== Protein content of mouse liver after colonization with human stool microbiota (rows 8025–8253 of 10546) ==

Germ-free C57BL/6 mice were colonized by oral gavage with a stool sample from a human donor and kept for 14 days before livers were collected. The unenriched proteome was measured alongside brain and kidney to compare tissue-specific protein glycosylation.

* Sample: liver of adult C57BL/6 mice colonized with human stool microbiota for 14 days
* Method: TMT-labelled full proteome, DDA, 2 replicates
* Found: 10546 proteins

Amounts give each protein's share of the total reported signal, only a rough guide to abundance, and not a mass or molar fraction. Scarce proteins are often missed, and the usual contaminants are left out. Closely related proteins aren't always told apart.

8025. Tspan3 (Tetraspanin-3) [Q9QY33] — 3 ppm
8026. Gan (Gigaxonin) [Q8CA72] — 3 ppm
8027. Ppp1r17 (Protein phosphatase 1 regulatory subunit 17) [Q9Z2E4] — 3 ppm
8028. Gm55359 (Complex1_LYR_dom domain-containing protein) [A0A2I3BQS8] — 3 ppm
8029. Clk3 (Dual specificity protein kinase CLK3) [O35492] — 3 ppm
8030. Fam13c (Protein FAM13C) [Q9DBR2] — 3 ppm
8031. Clcnkb (Chloride channel protein ClC-Kb) [Q9WUB6] — 3 ppm
8032. Moxd1 (DBH-like monooxygenase protein 1) [Q9CXI3] — 3 ppm
8033. Ift43 (Intraflagellar transport protein 43 homolog) [Q9DA69] — 3 ppm
8034. Dusp15 (Dual specificity protein phosphatase 15) [Q8R4V2] — 3 ppm
8035. Adamts1 (A disintegrin and metalloproteinase with thrombospondin motifs 1) [P97857] — 3 ppm
8036. Pold3 (DNA polymerase delta subunit 3) [Q9EQ28] — 3 ppm
8037. Gnptg (N-acetylglucosamine-1-phosphotransferase subunit gamma) [Q6S5C2] — 3 ppm
8038. Slc25a34 (Solute carrier family 25 member 34) [A2ADF7] — 3 ppm
8039. Xkr6 (XK-related protein 6) [E9Q6C8] — 3 ppm
8040. Gfra1 (GDNF family receptor alpha-1) [P97785] — 3 ppm
8041. Zbtb7a (Zinc finger and BTB domain-containing protein 7A) [O88939] — 3 ppm
8042. Gemin6 (Gem-associated protein 6) [Q9CX53] — 3 ppm
8043. Q9CWB7 (Glutaredoxin-like protein C5orf63 homolog) — 3 ppm
8044. P2ry12 (P2Y purinoceptor 12) [Q9CPV9] — 3 ppm
8045. Scg5 (Neuroendocrine protein 7B2) [P12961] — 3 ppm
8046. Wdcp (WD repeat and coiled-coil-containing protein) [Q6NV72] — 3 ppm
8047. Gon7 (EKC/KEOPS complex subunit GON7) [P0C8B4] — 3 ppm
8048. Kcnj6 (G protein-activated inward rectifier potassium channel 2) [P48542] — 3 ppm
8049. Pde3a (cGMP-inhibited 3',5'-cyclic phosphodiesterase 3A) [Q9Z0X4] — 3 ppm
8050. Ptdss2 (Phosphatidylserine synthase 2) [Q9Z1X2] — 3 ppm
8051. Bop1 (Ribosome biogenesis protein BOP1) [P97452] — 3 ppm
8052. Igkv1-135 (Immunoglobulin kappa variable 1-135) [A0A0B4J1H7] — 3 ppm
8053. Cachd1 (VWFA and cache domain-containing protein 1) [Q6PDJ1] — 3 ppm
8054. Eri1 (3'-5' exoribonuclease 1) [Q7TMF2] — 3 ppm
8055. Rac3 (Ras-related C3 botulinum toxin substrate 3) [P60764] — 3 ppm
8056. Evi2a (Protein EVI2A) [P20934] — 3 ppm
8057. Cspp1 (Centrosome and spindle pole associated protein 1) [B2RX88] — 3 ppm
8058. Hddc2 (5'-deoxynucleotidase HDDC2) [Q3SXD3] — 2.9 ppm
8059. Arg2 (Arginase-2, mitochondrial) [O08691] — 2.9 ppm
8060. Tmem161b (Transmembrane protein 161B) [Q8C2L6] — 2.9 ppm
8061. Slc9a7 (Sodium/hydrogen exchanger 7) [Q8BLV3] — 2.9 ppm
8062. Loxl4 (Lysyl oxidase homolog 4) [Q924C6] — 2.9 ppm
8063. Rpp38 (Ribonuclease P protein subunit p38) [Q80UU2] — 2.9 ppm
8064. Dennd1b (DENN domain-containing protein 1B) [Q3U1T9] — 2.9 ppm
8065. Kat5 (Histone acetyltransferase KAT5) [Q8CHK4] — 2.9 ppm
8066. Cyp4a32 (Cytochrome P450, family 4, subfamily a, polypeptide 32) [A2A8T1] — 2.9 ppm
8067. Akirin2 (Akirin-2) [B1AXD8] — 2.9 ppm
8068. Dnajc22 (DnaJ homolog subfamily C member 22) [Q8CHS2] — 2.9 ppm
8069. Paxip1 (PAX-interacting protein 1) [Q6NZQ4] — 2.9 ppm
8070. Mpeg1 (Macrophage-expressed gene 1 protein) [A1L314] — 2.9 ppm
8071. Cd300lg (CMRF35-like molecule 9) [Q1ERP8] — 2.9 ppm
8072. Nkiras2 (NF-kappa-B inhibitor-interacting Ras-like protein 2) [Q9CR56] — 2.9 ppm
8073. Inpp5e (Phosphatidylinositol polyphosphate 5-phosphatase type IV) [Q9JII1] — 2.9 ppm
8074. Dnttip1 (Deoxynucleotidyltransferase terminal-interacting protein 1) [Q99LB0] — 2.9 ppm
8075. Adgrl4 (Adhesion G protein-coupled receptor L4) [Q923X1] — 2.9 ppm
8076. Ap1g2 (AP-1 complex subunit gamma-like 2) [O88512] — 2.9 ppm
8077. Plekha8 (Pleckstrin homology domain-containing family A member 8) [Q80W71] — 2.9 ppm
8078. Idua (Alpha-L-iduronidase) [P48441] — 2.9 ppm
8079. Tmco4 (Transmembrane and coiled-coil domain-containing protein 4) [Q91WU4] — 2.9 ppm
8080. Map3k6 (Mitogen-activated protein kinase kinase kinase 6) [Q9WTR2] — 2.9 ppm
8081. Flt1 (Vascular endothelial growth factor receptor 1) [P35969] — 2.9 ppm
8082. Atp6ap2 (Renin receptor) [Q9CYN9] — 2.9 ppm
8083. Atxn7l3b (Ataxin-7-like protein 3B) [Q3UD01] — 2.9 ppm
8084. Recql (ATP-dependent DNA helicase Q1) [Q9Z129] — 2.9 ppm
8085. Rnd2 (Rho-related GTP-binding protein RhoN) [Q9QYM5] — 2.9 ppm
8086. P01675 (Ig kappa chain V-VI region XRPC 44) — 2.9 ppm
8087. Arnt (Aryl hydrocarbon receptor nuclear translocator) [P53762] — 2.9 ppm
8088. Adipor2 (Adiponectin receptor protein 2) [Q8BQS5] — 2.9 ppm
8089. Scn9a (Sodium channel protein type 9 subunit alpha) [Q62205] — 2.9 ppm
8090. Tbc1d25 (TBC1 domain family member 25) [A1A5B6] — 2.9 ppm
8091. Usp53 (Ubiquitin carboxyl-terminal hydrolase 53) [P15975] — 2.9 ppm
8092. Fcn1 (Ficolin-1) [O70165] — 2.9 ppm
8093. Pomp (Proteasome maturation protein) [Q9CQT5] — 2.9 ppm
8094. Sec22a (Vesicle-trafficking protein SEC22a) [Q8BH47] — 2.9 ppm
8095. Thap12 (52 kDa repressor of the inhibitor of the protein kinase) [Q9CUX1] — 2.9 ppm
8096. Lrrn1 (Leucine-rich repeat neuronal protein 1) [Q61809] — 2.9 ppm
8097. Slc7a9 (b(0,+)-type amino acid transporter 1) [Q9QXA6] — 2.9 ppm
8098. Dcp2 (m7GpppN-mRNA hydrolase) [Q9CYC6] — 2.9 ppm
8099. Nup42 (Nucleoporin NUP42) [Q8CIC2] — 2.9 ppm
8100. Heca (Hdc homolog, cell cycle regulator) [Q3V1N5] — 2.9 ppm
8101. Nherf4 (Na(+)/H(+) exchange regulatory cofactor NHE-RF4) [Q99MJ6] — 2.9 ppm
8102. Tsr3 (18S rRNA aminocarboxypropyltransferase) [Q5HZH2] — 2.9 ppm
8103. Foxo3 (Forkhead box protein O3) [Q9WVH4] — 2.9 ppm
8104. Lin54 (Protein lin-54 homolog) [Q571G4] — 2.9 ppm
8105. Lcn2 (Neutrophil gelatinase-associated lipocalin) [P11672] — 2.9 ppm
8106. Cbx6 (Chromobox protein homolog 6) [Q9DBY5] — 2.9 ppm
8107. Shkbp1 (SH3KBP1-binding protein 1) [Q6P7W2] — 2.9 ppm
8108. Nsmaf (Protein FAN) [O35242] — 2.9 ppm
8109. Shq1 (Protein SHQ1 homolog) [Q7TMX5] — 2.9 ppm
8110. Skap2 (Src kinase-associated phosphoprotein 2) [Q3UND0] — 2.9 ppm
8111. Sp3 (Transcription factor Sp3) [O70494] — 2.9 ppm
8112. Fhod3 (FH1/FH2 domain-containing protein 3) [Q76LL6] — 2.8 ppm
8113. Rnf167 (E3 ubiquitin-protein ligase RNF167) [Q91XF4] — 2.8 ppm
8114. Tmem151a (Transmembrane protein 151A) [Q6GQT5] — 2.8 ppm
8115. Iffo1 (Non-homologous end joining factor IFFO1) [Q8BXL9] — 2.8 ppm
8116. Dkk3 (Dickkopf-related protein 3) [Q9QUN9] — 2.8 ppm
8117. Ficd (Protein adenylyltransferase FICD) [Q8BIX9] — 2.8 ppm
8118. Peds1 (Plasmanylethanolamine desaturase 1) [Q99LQ7] — 2.8 ppm
8119. Phaf1 (Phagosome assembly factor 1) [Q922R1] — 2.8 ppm
8120. Lamc3 (Laminin subunit gamma-3) [Q9R0B6] — 2.8 ppm
8121. Rab40c (Ras-related protein Rab-40C) [Q8VHQ4] — 2.8 ppm
8122. Fastkd1 (FAST kinase domain-containing protein 1, mitochondrial) [Q6DI86] — 2.8 ppm
8123. Lipc (Hepatic triacylglycerol lipase) [P27656] — 2.8 ppm
8124. Spata13 (Spermatogenesis-associated protein 13) [Q5DU57] — 2.8 ppm
8125. Prkd1 (Serine/threonine-protein kinase D1) [Q62101] — 2.8 ppm
8126. Usp36 (Ubiquitin carboxyl-terminal hydrolase 36) [B1AQJ2] — 2.8 ppm
8127. Bet1l (BET1-like protein) [O35153] — 2.8 ppm
8128. Znf106 (Zinc finger protein 106) [O88466] — 2.8 ppm
8129. Pan3 (PAN2-PAN3 deadenylation complex subunit Pan3) [Q640Q5] — 2.8 ppm
8130. Serinc3 (Serine incorporator 3) [Q9QZI9] — 2.8 ppm
8131. Cdr2 (Cerebellar degeneration-related protein 2) [P97817] — 2.8 ppm
8132. Myo16 (Unconventional myosin-XVI) [Q5DU14] — 2.8 ppm
8133. Celsr1 (Cadherin EGF LAG seven-pass G-type receptor 1) [O35161] — 2.8 ppm
8134. Polg2 (DNA polymerase subunit gamma-2) [Q9QZM2] — 2.8 ppm
8135. Kxd1 (KxDL motif-containing protein 1) [Q80XH1] — 2.8 ppm
8136. Cblb (E3 ubiquitin-protein ligase CBL-B) [Q3TTA7] — 2.8 ppm
8137. Nin (Ninein) [Q61043] — 2.8 ppm
8138. Baz2b (Bromodomain adjacent to zinc finger domain protein 2B) [A2AUY4] — 2.8 ppm
8139. Cdh7 (Cadherin-7) [Q8BM92] — 2.8 ppm
8140. Foxo1 (Forkhead box protein O1) [Q9R1E0] — 2.8 ppm
8141. Pacc1 (Proton-activated chloride channel) [Q9D771] — 2.8 ppm
8142. Ighv6-3 (Immunoglobulin heavy variable 6-3) [A0A075B5T2] — 2.8 ppm
8143. Afap1l1 (Actin filament-associated protein 1-like 1) [Q8BZI0] — 2.8 ppm
8144. Lrfn3 (Leucine-rich repeat and fibronectin type-III domain-containing protein 3) [Q8BLY3] — 2.8 ppm
8145. G6pc3 (Glucose-6-phosphatase 3) [Q6NSQ9] — 2.8 ppm
8146. Mpnd (MPN domain-containing protein) [Q3TV65] — 2.8 ppm
8147. Mns1 (Meiosis-specific nuclear structural protein 1) [Q61884] — 2.8 ppm
8148. Immp1l (Mitochondrial inner membrane protease subunit 1) [Q9CQU8] — 2.8 ppm
8149. Cdh12 (Cadherin-12) [Q5RJH3] — 2.8 ppm
8150. Lrrc25 (Leucine-rich repeat-containing protein 25) [Q8K1T1] — 2.8 ppm
8151. Cep120 (Centrosomal protein of 120 kDa) [Q7TSG1] — 2.8 ppm
8152. Zc3h6 (Zinc finger CCCH domain-containing protein 6) [Q8BYK8] — 2.8 ppm
8153. Arl15 (ADP-ribosylation factor-like protein 15) [Q8BGR6] — 2.8 ppm
8154. Jam2 (Junctional adhesion molecule B) [Q9JI59] — 2.8 ppm
8155. Myzap (Myocardial zonula adherens protein) [Q3UIJ9] — 2.8 ppm
8156. Apbb1 (Amyloid beta precursor protein binding family B member 1) [Q9QXJ1] — 2.8 ppm
8157. Tmem119 (Transmembrane protein 119) [Q8R138] — 2.8 ppm
8158. Uqcc6 (Ubiquinol-cytochrome c reductase complex assembly factor 6) [Q8BTC1] — 2.8 ppm
8159. Pias2 (E3 SUMO-protein ligase PIAS2) [Q8C5D8] — 2.8 ppm
8160. Armh4 (Armadillo-like helical domain-containing protein 4) [Q8BT18] — 2.8 ppm
8161. Ubtd2 (Ubiquitin domain-containing protein 2) [Q6PGH0] — 2.8 ppm
8162. Atf6 (Cyclic AMP-dependent transcription factor ATF-6 alpha) [F6VAN0] — 2.8 ppm
8163. Polr2f (DNA-directed RNA polymerases I, II, and III subunit RPABC2) [P61219] — 2.8 ppm
8164. Fam20a (Pseudokinase FAM20A) [Q8CID3] — 2.8 ppm
8165. Pbp2 (Phosphatidylethanolamine-binding protein 2) [Q8VIN1] — 2.8 ppm
8166. Ptpru (Receptor-type tyrosine-protein phosphatase U) [B1AUH1] — 2.7 ppm
8167. Rnft1 (E3 ubiquitin-protein ligase RNFT1) [Q9DCN7] — 2.7 ppm
8168. Zfyve27 (Protrudin) [Q3TXX3] — 2.7 ppm
8169. Usp45 (Ubiquitin carboxyl-terminal hydrolase 45) [Q8K387] — 2.7 ppm
8170. Manea (Glycoprotein endo-alpha-1,2-mannosidase) [Q6NXH2] — 2.7 ppm
8171. Cd99l2 (CD99 antigen-like protein 2) [Q8BIF0] — 2.7 ppm
8172. Mrpl32 (Large ribosomal subunit protein bL32m) [Q9DCI9] — 2.7 ppm
8173. Ubxn2a (UBX domain-containing protein 2A) [Q99KJ0] — 2.7 ppm
8174. 2410002F23Rik (RIKEN cDNA 2410002F23 gene) [Q3TE80] — 2.7 ppm
8175. Arap3 (Arf-GAP with Rho-GAP domain, ANK repeat and PH domain-containing protein 3) [Q8R5G7] — 2.7 ppm
8176. Col5a2 (Collagen alpha-2(V) chain) [Q3U962] — 2.7 ppm
8177. Triap1 (TP53-regulated inhibitor of apoptosis 1) [Q9D8Z2] — 2.7 ppm
8178. Rpf1 (Ribosome production factor 1) [Q7TND5] — 2.7 ppm
8179. Ak6 (Adenylate kinase isoenzyme 6) [Q8VCP8] — 2.7 ppm
8180. Fgfr4 (Fibroblast growth factor receptor 4) [Q03142] — 2.7 ppm
8181. Naa20 (N-alpha-acetyltransferase 20) [P61600] — 2.7 ppm
8182. Tbxas1 (Thromboxane-A synthase) [P36423] — 2.7 ppm
8183. Ptprr (Receptor-type tyrosine-protein phosphatase R) [Q62132] — 2.7 ppm
8184. Cir1 (Corepressor interacting with RBPJ 1) [Q9DA19] — 2.7 ppm
8185. Rad17 (Cell cycle checkpoint protein RAD17) [Q6NXW6] — 2.7 ppm
8186. Mrfap1 (MORF4 family-associated protein 1) [Q9CQL7] — 2.7 ppm
8187. Odc1 (Ornithine decarboxylase) [P00860] — 2.7 ppm
8188. Hcn3 (Potassium/sodium hyperpolarization-activated cyclic nucleotide-gated channel 3) [O88705] — 2.7 ppm
8189. Tubal3 (Tubulin alpha chain-like 3) [Q3UX10] — 2.7 ppm
8190. Gnb3 (Guanine nucleotide-binding protein G(I)/G(S)/G(T) subunit beta-3) [Q61011] — 2.7 ppm
8191. Coq2 (4-hydroxybenzoate polyprenyltransferase, mitochondrial) [Q66JT7] — 2.7 ppm
8192. Fnip1 (Folliculin-interacting protein 1) [Q68FD7] — 2.7 ppm
8193. Kcnj3 (G protein-activated inward rectifier potassium channel 1) [P63250] — 2.7 ppm
8194. She (SH2 domain-containing adapter protein E) [Q8BSD5] — 2.7 ppm
8195. Gpsm2 (G-protein-signaling modulator 2) [Q8VDU0] — 2.7 ppm
8196. Slc7a7 (Y+L amino acid transporter 1) [Q9Z1K8] — 2.7 ppm
8197. GOLGA7B (Golgin subfamily A member 7B) [Q9D428] — 2.7 ppm
8198. Scgn (Secretagogin) [Q91WD9] — 2.7 ppm
8199. Traf7 (E3 ubiquitin-protein ligase TRAF7) [Q922B6] — 2.7 ppm
8200. Amz2 (Archaemetzincin-2) [Q400C8] — 2.7 ppm
8201. Zfp189 (Zinc finger protein 189) [Q8BKP2] — 2.7 ppm
8202. Nagpa (N-acetylglucosamine-1-phosphodiester alpha-N-acetylglucosaminidase) [Q8BJ48] — 2.7 ppm
8203. Slc39a8 (Metal cation symporter ZIP8) [Q91W10] — 2.7 ppm
8204. Cdh18 (Cadherin 18) [E9Q9Q6] — 2.7 ppm
8205. Bag4 (BAG family molecular chaperone regulator 4) [Q8CI61] — 2.7 ppm
8206. Cfap20 (Cilia- and flagella-associated protein 20) [Q8BTU1] — 2.7 ppm
8207. Tm7sf3 (Transmembrane 7 superfamily member 3) [Q9CRG1] — 2.7 ppm
8208. Klk4 (Kallikrein-4) [Q9Z0M1] — 2.7 ppm
8209. C1qtnf4 (Complement C1q tumor necrosis factor-related protein 4) [Q8R066] — 2.7 ppm
8210. Pcdhac2 (Protocadherin alpha C2) [Q91Y09] — 2.7 ppm
8211. Taf8 (Transcription initiation factor TFIID subunit 8) [Q9EQH4] — 2.7 ppm
8212. Nkap (NF-kappa-B-activating protein) [Q9D0F4] — 2.7 ppm
8213. Hira (Protein HIRA) [Q61666] — 2.7 ppm
8214. Mef2a (Myocyte-specific enhancer factor 2A) [Q60929] — 2.7 ppm
8215. Obp1a (Odorant-binding protein 1a) [Q9D3H2] — 2.7 ppm
8216. Borcs8 (BLOC-1-related complex subunit 8) [Q9D6Y4] — 2.7 ppm
8217. Apba3 (Amyloid-beta A4 precursor protein-binding family A member 3) [O88888] — 2.7 ppm
8218. Tmco3 (Transmembrane and coiled-coil domain-containing protein 3) [Q8BH01] — 2.7 ppm
8219. Tbc1d7 (TBC1 domain family member 7) [Q9D0K0] — 2.7 ppm
8220. Npdc1 (Neural proliferation differentiation and control protein 1) [Q64322] — 2.7 ppm
8221. Slain1 (SLAIN motif-containing protein 1) [Q68FF7] — 2.7 ppm
8222. Espn (Espin) [Q9ET47] — 2.7 ppm
8223. Med8 (Mediator of RNA polymerase II transcription subunit 8) [Q9D7W5] — 2.7 ppm
8224. Tmem115 (Transmembrane protein 115) [Q9WUH1] — 2.7 ppm
8225. Xirp2 (Xin actin-binding repeat-containing protein 2) [Q4U4S6] — 2.7 ppm
8226. St8sia1 (Alpha-N-acetylneuraminide alpha-2,8-sialyltransferase) [Q64687] — 2.7 ppm
8227. Necab3 (N-terminal EF-hand calcium-binding protein 3) [Q9D6J4] — 2.7 ppm
8228. Pptc7 (Protein phosphatase PTC7 homolog) [Q6NVE9] — 2.7 ppm
8229. Casd1 (N-acetylneuraminate (7)9-O-acetyltransferase) [Q7TN73] — 2.7 ppm
8230. Wdr90 (WD repeat-containing protein 90) [Q6ZPG2] — 2.7 ppm
8231. Akna (Microtubule organization protein AKNA) [Q80VW7] — 2.7 ppm
8232. Hkdc1 (Hexokinase HKDC1) [Q91W97] — 2.7 ppm
8233. Antxr1 (Anthrax toxin receptor 1) [Q9CZ52] — 2.7 ppm
8234. Gpatch11 (G patch domain-containing protein 11) [Q3UFS4] — 2.7 ppm
8235. Znf280d (Zinc finger protein 280D) [Q68FE8] — 2.7 ppm
8236. Mitd1 (MIT domain-containing protein 1) [Q8VDV8] — 2.7 ppm
8237. Zfpm1 (Zinc finger protein ZFPM1) [O35615] — 2.6 ppm
8238. Lage3 (EKC/KEOPS complex subunit Lage3) [Q9CR70] — 2.6 ppm
8239. Pianp (PILR alpha-associated neural protein) [Q6P1B3] — 2.6 ppm
8240. Crb3 (Protein crumbs homolog 3) [Q8QZT4] — 2.6 ppm
8241. Xpnpep2 (Xaa-Pro aminopeptidase 2) [B1AVD1] — 2.6 ppm
8242. Syde1 (Rho GTPase-activating protein SYDE1) [Q9DBZ9] — 2.6 ppm
8243. Mustn1 (Musculoskeletal embryonic nuclear protein 1) [Q99JI1] — 2.6 ppm
8244. Prss1 (Protease, serine 1 (trypsin 1)) [Q9Z1R9] — 2.6 ppm
8245. Erf (ETS domain-containing transcription factor ERF) [P70459] — 2.6 ppm
8246. Iglc2 (Ig lambda-2 chain C region) [P01844] — 2.6 ppm
8247. Plcxd2 (PI-PLC X domain-containing protein 2) [B2RXA1] — 2.6 ppm
8248. Itgb1bp1 (Integrin beta-1-binding protein 1) [O35671] — 2.6 ppm
8249. Dennd6b (Protein DENND6B) [Q9D9V7] — 2.6 ppm
8250. Nsmce3 (Non-structural maintenance of chromosomes element 3 homolog) [Q9CPR8] — 2.6 ppm
8251. Spice1 (Spindle and centriole-associated protein 1) [Q8C804] — 2.6 ppm
8252. Kcnt2 (Potassium channel subfamily T member 2) [D3Z649] — 2.6 ppm
8253. Sema6d (Semaphorin-6D) [Q76KF0] — 2.6 ppm